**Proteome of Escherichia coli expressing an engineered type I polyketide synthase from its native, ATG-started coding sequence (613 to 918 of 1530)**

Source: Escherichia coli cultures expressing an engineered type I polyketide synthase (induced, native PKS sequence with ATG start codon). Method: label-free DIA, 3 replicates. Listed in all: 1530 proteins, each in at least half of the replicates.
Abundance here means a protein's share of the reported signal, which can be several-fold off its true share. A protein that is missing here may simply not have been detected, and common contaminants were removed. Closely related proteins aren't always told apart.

| gene | protein name | amount (%) |
| --- | --- | --- |
| elbB | Glyoxalase ElbB | 0.02 |
| rnk | Regulator of nucleoside diphosphate kinase | 0.02 |
| yeaY | Uncharacterized lipoprotein YeaY | 0.02 |
| ispH | 4-hydroxy-3-methylbut-2-enyl diphosphate reductase | 0.02 |
| ftnA | Bacterial non-heme ferritin | 0.02 |
| slyB | Outer membrane lipoprotein SlyB | 0.02 |
| dapB | 4-hydroxy-tetrahydrodipicolinate reductase | 0.02 |
| alaA | Glutamate-pyruvate aminotransferase AlaA | 0.02 |
| leuA | 2-isopropylmalate synthase | 0.02 |
| frmA | S-(hydroxymethyl)glutathione dehydrogenase | 0.02 |
| lptE | LPS-assembly lipoprotein LptE | 0.02 |
| dhaL | PEP-dependent dihydroxyacetone kinase, ADP-binding subunit DhaL | 0.02 |
| accB | Biotin carboxyl carrier protein of acetyl-CoA carboxylase | 0.019 |
| tsx | Nucleoside-specific channel-forming protein Tsx | 0.019 |
| tyrB | Aromatic-amino-acid aminotransferase | 0.019 |
| ygiC | Putative acid--amine ligase YgiC | 0.019 |
| sufC | Probable ATP-dependent transporter SufC | 0.019 |
| ubiE | Ubiquinone/menaquinone biosynthesis C-methyltransferase UbiE | 0.019 |
| rfbB | dTDP-glucose 4,6-dehydratase 1 | 0.019 |
| purR | HTH-type transcriptional repressor PurR | 0.019 |
| pntB | NAD(P) transhydrogenase subunit beta | 0.019 |
| ldcA | Murein tetrapeptide carboxypeptidase | 0.019 |
| hflX | GTPase HflX | 0.019 |
| ybaK | Cys-tRNA(Pro)/Cys-tRNA(Cys) deacylase YbaK | 0.019 |
| flgH | Flagellar L-ring protein | 0.019 |
| ptsN | Nitrogen regulatory protein | 0.019 |
| eco | Ecotin | 0.019 |
| queA | S-adenosylmethionine:tRNA ribosyltransferase-isomerase | 0.019 |
| aroB | 3-dehydroquinate synthase | 0.019 |
| frsA | Esterase FrsA | 0.018 |
| rlmB | 23S rRNA (guanosine-2'-O-)-methyltransferase RlmB | 0.018 |
| pal | Peptidoglycan-associated lipoprotein | 0.018 |
| ycfH | Uncharacterized metal-dependent hydrolase YcfH | 0.018 |
| mtlD | Mannitol-1-phosphate 5-dehydrogenase | 0.018 |
| speE | Polyamine aminopropyltransferase | 0.018 |
| ybjP | Uncharacterized lipoprotein YbjP | 0.018 |
| cydD | Glutathione/L-cysteine transport system ATP-binding/permease protein CydD | 0.018 |
| nagD | Ribonucleotide monophosphatase NagD | 0.018 |
| raiA | Ribosome-associated inhibitor A | 0.018 |
| msrA | Peptide methionine sulfoxide reductase MsrA | 0.018 |
| ppnN | Pyrimidine/purine nucleotide 5'-monophosphate nucleosidase | 0.018 |
| cnoX | Chaperedoxin | 0.018 |
| leuD | 3-isopropylmalate dehydratase small subunit | 0.018 |
| lpxD | UDP-3-O-(3-hydroxymyristoyl)glucosamine N-acyltransferase | 0.018 |
| rnc | Ribonuclease 3 | 0.018 |
| glgA | Glycogen synthase | 0.018 |
| rsfS | Ribosomal silencing factor RsfS | 0.018 |
| manX | PTS system mannose-specific EIIAB component | 0.018 |
| oppF | Oligopeptide transport ATP-binding protein OppF | 0.018 |
| yiaD | Probable lipoprotein YiaD | 0.018 |
| yceF | 7-methyl-GTP pyrophosphatase | 0.018 |
| era | GTPase Era | 0.017 |
| glpQ | Glycerophosphodiester phosphodiesterase, periplasmic | 0.017 |
| mnmE | tRNA modification GTPase MnmE | 0.017 |
| ytfP | Gamma-glutamylcyclotransferase family protein YtfP | 0.017 |
| csrA | Carbon storage regulator | 0.017 |
| rplW | Large ribosomal subunit protein uL23 | 0.017 |
| cysE | Serine acetyltransferase | 0.017 |
| ybfF | Esterase YbfF | 0.017 |
| bcp | Peroxiredoxin Bcp | 0.017 |
| thiD | Hydroxymethylpyrimidine/phosphomethylpyrimidine kinase | 0.017 |
| folD | Bifunctional protein FolD | 0.017 |
| aspA | Aspartate ammonia-lyase | 0.017 |
| nadC | Nicotinate-nucleotide pyrophosphorylase [carboxylating] | 0.017 |
| lolA | Outer-membrane lipoprotein carrier protein | 0.017 |
| ndh | Type II NADH:quinone oxidoreductase | 0.017 |
| ygiF | Inorganic triphosphatase | 0.017 |
| truA | tRNA pseudouridine synthase A | 0.017 |
| kdgR | HTH-type transcriptional regulator KdgR | 0.017 |
| rob | Right origin-binding protein | 0.017 |
| fabR | HTH-type transcriptional repressor FabR | 0.017 |
| mdoD | Glucans biosynthesis protein D | 0.016 |
| ilvA | L-threonine dehydratase biosynthetic IlvA | 0.016 |
| ptsG | PTS system glucose-specific EIICB component | 0.016 |
| yceI | Protein YceI | 0.016 |
| leuB | 3-isopropylmalate dehydrogenase | 0.016 |
| mlaE | Intermembrane phospholipid transport system permease protein MlaE | 0.016 |
| def | Peptide deformylase | 0.016 |
| hemE | Uroporphyrinogen decarboxylase | 0.016 |
| hscB | Co-chaperone protein HscB | 0.016 |
| yhbS | Uncharacterized N-acetyltransferase YhbS | 0.016 |
| yceD | Large ribosomal RNA subunit accumulation protein YceD | 0.016 |
| erpA | Iron-sulfur cluster insertion protein ErpA | 0.016 |
| ycdX | Probable phosphatase YcdX | 0.016 |
| nuoH | NADH-quinone oxidoreductase subunit H | 0.016 |
| tktB | Transketolase 2 | 0.016 |
| avtA | Valine--pyruvate aminotransferase | 0.016 |
| dadX | Alanine racemase, catabolic | 0.016 |
| lacZ | Beta-galactosidase | 0.016 |
| gpt | Xanthine-guanine phosphoribosyltransferase | 0.016 |
| yfgD | Uncharacterized protein YfgD | 0.016 |
| tmk | Thymidylate kinase | 0.015 |
| mrp | Iron-sulfur cluster carrier protein | 0.015 |
| btuE | Thioredoxin/glutathione peroxidase BtuE | 0.015 |
| murC | UDP-N-acetylmuramate--L-alanine ligase | 0.015 |
| ybbO | Uncharacterized oxidoreductase YbbO | 0.015 |
| dnaB | Replicative DNA helicase DnaB | 0.015 |
| lplA | Lipoate-protein ligase A | 0.015 |
| tgt | Queuine tRNA-ribosyltransferase | 0.015 |
| cysM | Cysteine synthase B | 0.015 |
| dcuA | C4-dicarboxylate transporter DcuA | 0.015 |
| rimO | Ribosomal protein uS12 methylthiotransferase RimO | 0.015 |
| dsbC | Thiol:disulfide interchange protein DsbC | 0.015 |
| aroG | Phospho-2-dehydro-3-deoxyheptonate aldolase, Phe-sensitive | 0.015 |
| lepB | Signal peptidase I | 0.015 |
| yhbW | Luciferase-like monooxygenase | 0.015 |
| moaB | Molybdenum cofactor biosynthesis protein B | 0.015 |
| menB | 1,4-dihydroxy-2-naphthoyl-CoA synthase | 0.015 |
| gloC | Hydroxyacylglutathione hydrolase GloC | 0.015 |
| ynfB | UPF0482 protein YnfB | 0.014 |
| glnB | Nitrogen regulatory protein P-II 1 | 0.014 |
| ubiD | 3-octaprenyl-4-hydroxybenzoate carboxy-lyase | 0.014 |
| cysH | Phosphoadenosine 5'-phosphosulfate reductase | 0.014 |
| sppA | Protease 4 | 0.014 |
| orn | Oligoribonuclease | 0.014 |
| yhhX | Uncharacterized oxidoreductase YhhX | 0.014 |
| aroH | Phospho-2-dehydro-3-deoxyheptonate aldolase, Trp-sensitive | 0.014 |
| engB | Probable GTP-binding protein EngB | 0.014 |
| ybeL | Uncharacterized protein YbeL | 0.014 |
| malE | Maltose/maltodextrin-binding periplasmic protein | 0.014 |
| mgsA | Methylglyoxal synthase | 0.014 |
| rsmC | Ribosomal RNA small subunit methyltransferase C | 0.014 |
| fmt | Methionyl-tRNA formyltransferase | 0.014 |
| prfA | Peptide chain release factor RF1 | 0.014 |
| yfeY | Uncharacterized protein YfeY | 0.014 |
| lpxC | UDP-3-O-acyl-N-acetylglucosamine deacetylase | 0.014 |
| ygiM | Uncharacterized protein YgiM | 0.014 |
| folA | Dihydrofolate reductase | 0.014 |
| hybC | Hydrogenase-2 large chain | 0.014 |
| rcsF | Outer membrane lipoprotein RcsF | 0.014 |
| ycgL | Protein YcgL | 0.014 |
| panB | 3-methyl-2-oxobutanoate hydroxymethyltransferase | 0.014 |
| yjdC | HTH-type transcriptional regulator YjdC | 0.014 |
| rng | Ribonuclease G | 0.014 |
| lpxA | Acyl-[acyl-carrier-protein]--UDP-N-acetylglucosamine O-acyltransferase | 0.014 |
| coaBC | Coenzyme A biosynthesis bifunctional protein CoaBC | 0.014 |
| aas | Bifunctional protein Aas | 0.013 |
| yebC | Probable transcriptional regulatory protein YebC | 0.013 |
| lysC | Lysine-sensitive aspartokinase 3 | 0.013 |
| gpmI | 2,3-bisphosphoglycerate-independent phosphoglycerate mutase | 0.013 |
| deoC | Deoxyribose-phosphate aldolase | 0.013 |
| trmJ | tRNA (cytidine/uridine-2'-O-)-methyltransferase TrmJ | 0.013 |
| yghW | Uncharacterized protein YghW | 0.013 |
| pspC | Phage shock protein C | 0.013 |
| aroC | Chorismate synthase | 0.013 |
| folP | Dihydropteroate synthase | 0.013 |
| dadA | D-amino acid dehydrogenase | 0.013 |
| ispE | 4-diphosphocytidyl-2-C-methyl-D-erythritol kinase | 0.013 |
| ushA | Protein UshA | 0.013 |
| rsmE | Ribosomal RNA small subunit methyltransferase E | 0.013 |
| yebE | Inner membrane protein YebE | 0.013 |
| mltB | Membrane-bound lytic murein transglycosylase B | 0.013 |
| hflD | High frequency lysogenization protein HflD | 0.013 |
| fdhE | Protein FdhE | 0.013 |
| yceH | UPF0502 protein YceH | 0.013 |
| mqo | Malate:quinone oxidoreductase | 0.013 |
| obgE | GTPase ObgE/CgtA | 0.013 |
| creA | Protein CreA | 0.013 |
| yebY | Uncharacterized protein YebY | 0.013 |
| yciT | Uncharacterized HTH-type transcriptional regulator YciT | 0.013 |
| fucI | L-fucose isomerase | 0.013 |
| proXp-y | Multifunctional Ser/Thr-tRNA deacylase ProXp-y | 0.013 |
| ppiC | Peptidyl-prolyl cis-trans isomerase C | 0.013 |
| rlmL | Ribosomal RNA large subunit methyltransferase K/L | 0.012 |
| kdsD | Arabinose 5-phosphate isomerase KdsD | 0.012 |
| lolD | Lipoprotein-releasing system ATP-binding protein LolD | 0.012 |
| cra | Catabolite repressor/activator | 0.012 |
| deoA | Thymidine phosphorylase | 0.012 |
| glnQ | Glutamine transport ATP-binding protein GlnQ | 0.012 |
| ftnB | Bacterial non-heme ferritin-like protein | 0.012 |
| ybcJ | Putative RNA-binding protein YbcJ | 0.012 |
| sra | Stationary-phase-induced ribosome-associated protein | 0.012 |
| proP | Proline/betaine transporter | 0.012 |
| trpA | Tryptophan synthase alpha chain | 0.012 |
| azoR | FMN-dependent NADH:quinone oxidoreductase | 0.012 |
| glgP | Glycogen phosphorylase | 0.012 |
| oppD | Oligopeptide transport ATP-binding protein OppD | 0.012 |
| lexA | LexA repressor | 0.012 |
| ydbK | Probable pyruvate-flavodoxin oxidoreductase | 0.012 |
| gltI | Glutamate/aspartate import solute-binding protein | 0.012 |
| yeeN | Probable transcriptional regulatory protein YeeN | 0.012 |
| ispB | Octaprenyl diphosphate synthase | 0.012 |
| uup | ATP-binding protein Uup | 0.012 |
| purC | Phosphoribosylaminoimidazole-succinocarboxamide synthase | 0.012 |
| dgkA | Diacylglycerol kinase | 0.012 |
| yciI | Protein YciI | 0.011 |
| mukE | Chromosome partition protein MukE | 0.011 |
| iadA | Isoaspartyl dipeptidase | 0.011 |
| cspA | Cold shock protein CspA | 0.011 |
| cydC | Glutathione/L-cysteine transport system ATP-binding/permease protein CydC | 0.011 |
| yajL | Protein/nucleic acid deglycase 3 | 0.011 |
| rstB | Sensor protein RstB | 0.011 |
| qmcA | Protein QmcA | 0.011 |
| yegD | Uncharacterized chaperone protein YegD | 0.011 |
| yodB | Cytochrome b561 homolog 1 | 0.011 |
| epd | D-erythrose-4-phosphate dehydrogenase | 0.011 |
| msrC | Free methionine-R-sulfoxide reductase | 0.011 |
| mog | Molybdopterin adenylyltransferase | 0.011 |
| udk | Uridine kinase | 0.011 |
| dapF | Diaminopimelate epimerase | 0.011 |
| phoU | Phosphate-specific transport system accessory protein PhoU | 0.011 |
| tyrR | HTH-type transcriptional regulatory protein TyrR | 0.011 |
| yihX | Alpha-D-glucose 1-phosphate phosphatase YihX | 0.011 |
| nupC | Nucleoside permease NupC | 0.011 |
| dnaE | DNA polymerase III subunit alpha | 0.011 |
| yhaJ | Probable HTH-type transcriptional regulator YhaJ | 0.011 |
| serB | Phosphoserine phosphatase | 0.011 |
| rluD | Ribosomal large subunit pseudouridine synthase D | 0.011 |
| radA | DNA repair protein RadA | 0.011 |
| gloA | Lactoylglutathione lyase | 0.011 |
| trpB | Tryptophan synthase beta chain | 0.011 |
| alaC | Glutamate-pyruvate aminotransferase AlaC | 0.011 |
| kdsC | 3-deoxy-D-manno-octulosonate 8-phosphate phosphatase KdsC | 0.011 |
| yqfB | N(4)-acetylcytidine amidohydrolase | 0.011 |
| zapA | Cell division protein ZapA | 0.011 |
| yahK | Aldehyde reductase YahK | 0.011 |
| cydB | Cytochrome bd-I ubiquinol oxidase subunit 2 | 0.011 |
| yjiA | Zinc chaperone YjiA | 0.01 |
| nrdR | Transcriptional repressor NrdR | 0.01 |
| rlmM | Ribosomal RNA large subunit methyltransferase M | 0.01 |
| mrcB | Penicillin-binding protein 1B | 0.01 |
| oxyR | DNA-binding transcriptional dual regulator OxyR | 0.01 |
| artP | Arginine transport ATP-binding protein ArtP | 0.01 |
| ppnP | Pyrimidine/purine nucleoside phosphorylase | 0.01 |
| pdxY | Pyridoxal kinase PdxY | 0.01 |
| rlmH | Ribosomal RNA large subunit methyltransferase H | 0.01 |
| nlpD | Murein hydrolase activator NlpD | 0.01 |
| truD | tRNA pseudouridine synthase D | 0.01 |
| ruvA | Holliday junction branch migration complex subunit RuvA | 0.01 |
| nuoA | NADH-quinone oxidoreductase subunit A | 0.01 |
| parC | DNA topoisomerase 4 subunit A | 0.01 |
| paeA | Polyamine export protein | 0.01 |
| lgt | Phosphatidylglycerol--prolipoprotein diacylglyceryl transferase | 0.01 |
| mrcA | Penicillin-binding protein 1A | 0.01 |
| aroE | Shikimate dehydrogenase (NADP(+)) | 0.01 |
| baeR | Transcriptional regulatory protein BaeR | 0.0099 |
| tolR | Tol-Pal system protein TolR | 0.0099 |
| rseB | Sigma-E factor regulatory protein RseB | 0.0099 |
| yceB | Uncharacterized lipoprotein YceB | 0.0099 |
| yidR | Uncharacterized protein YidR | 0.0099 |
| yncE | Uncharacterized protein YncE | 0.0099 |
| cysQ | 3'(2'),5'-bisphosphate nucleotidase CysQ | 0.0099 |
| yggN | Uncharacterized protein YggN | 0.0098 |
| queC | 7-cyano-7-deazaguanine synthase | 0.0098 |
| cspE | Cold shock-like protein CspE | 0.0097 |
| mrr | Type IV methyl-directed restriction enzyme EcoKMrr | 0.0097 |
| rimM | Ribosome maturation factor RimM | 0.0097 |
| nadR | Trifunctional NAD biosynthesis/regulator protein NadR | 0.0097 |
| pdeL | Cyclic di-GMP phosphodiesterase PdeL | 0.0096 |
| ubiF | 3-demethoxyubiquinol 3-hydroxylase | 0.0096 |
| phoQ | Sensor protein PhoQ | 0.0096 |
| rsmB | Ribosomal RNA small subunit methyltransferase B | 0.0096 |
| yniA | Probable ketoamine kinase YniA | 0.0096 |
| proX | Glycine betaine/proline betaine-binding periplasmic protein | 0.0095 |
| hinT | Purine nucleoside phosphoramidase | 0.0094 |
| ppx | Exopolyphosphatase | 0.0094 |
| ydhR | Putative monooxygenase YdhR | 0.0094 |
| crl | Sigma factor-binding protein Crl | 0.0094 |
| mnmG | tRNA uridine 5-carboxymethylaminomethyl modification enzyme MnmG | 0.0093 |
| fldA | Flavodoxin 1 | 0.0093 |
| dkgB | Methylglyoxal reductase DkgB | 0.0093 |
| codA | Cytosine deaminase | 0.0093 |
| secF | Protein translocase subunit SecF | 0.0093 |
| fdx | 2Fe-2S ferredoxin | 0.0092 |
| yffB | Protein YffB | 0.0092 |
| nlpA | Lipoprotein 28 | 0.0092 |
| yfcD | Uncharacterized Nudix hydrolase YfcD | 0.0092 |
| osmE | Osmotically-inducible putative lipoprotein OsmE | 0.0091 |
| roxA | Ribosomal protein uL16 3-hydroxylase | 0.0091 |
| amiC | N-acetylmuramoyl-L-alanine amidase AmiC | 0.0091 |
| thiB | Thiamine-binding periplasmic protein | 0.0091 |
| ilvB | Acetolactate synthase isozyme 1 large subunit | 0.0091 |
| diaA | DnaA initiator-associating protein DiaA | 0.009 |
| ilvG |  | 0.0089 |
| artJ | ABC transporter arginine-binding protein 1 | 0.0089 |
| murF | UDP-N-acetylmuramoyl-tripeptide--D-alanyl-D-alanine ligase | 0.0089 |
| manB | Phosphomannomutase | 0.0088 |
| cdd | Cytidine deaminase | 0.0088 |
| ispF | 2-C-methyl-D-erythritol 2,4-cyclodiphosphate synthase | 0.0088 |
| dcd | dCTP deaminase | 0.0088 |
| ycdY | Chaperone protein YcdY | 0.0088 |
| mdoH | Glucans biosynthesis glucosyltransferase H | 0.0088 |
| amn | AMP nucleosidase | 0.0087 |
| murD | UDP-N-acetylmuramoylalanine--D-glutamate ligase | 0.0087 |
| gpsA | Glycerol-3-phosphate dehydrogenase [NAD(P)+] | 0.0087 |
| tsaC | Threonylcarbamoyl-AMP synthase | 0.0087 |
| rluB | Ribosomal large subunit pseudouridine synthase B | 0.0086 |
| cpoB | Cell division coordinator CpoB | 0.0086 |
| tsaD | tRNA N6-adenosine threonylcarbamoyltransferase | 0.0086 |
| ibaG | Acid stress protein IbaG | 0.0086 |
| ydcL | Uncharacterized lipoprotein YdcL | 0.0085 |
| gph | Phosphoglycolate phosphatase | 0.0085 |
| uxuA | Mannonate dehydratase | 0.0085 |
| gss | Bifunctional glutathionylspermidine synthetase/amidase | 0.0084 |
| thyA | Thymidylate synthase | 0.0084 |
| nuoE | NADH-quinone oxidoreductase subunit E | 0.0084 |
| trkA | Trk system potassium uptake protein TrkA | 0.0084 |
| ycaC | Probable hydrolase YcaC | 0.0084 |
| rmf | Ribosome modulation factor | 0.0084 |
| dinI | DNA damage-inducible protein I | 0.0083 |
| argP | HTH-type transcriptional regulator ArgP | 0.0083 |
| yaaA | DNA-binding and peroxide stress resistance protein YaaA | 0.0082 |
| damX | Cell division protein DamX | 0.0082 |
| curA | NADPH-dependent curcumin reductase | 0.0082 |
| gpmB | Probable phosphoglycerate mutase GpmB | 0.0082 |
| tdk | Thymidine kinase | 0.0082 |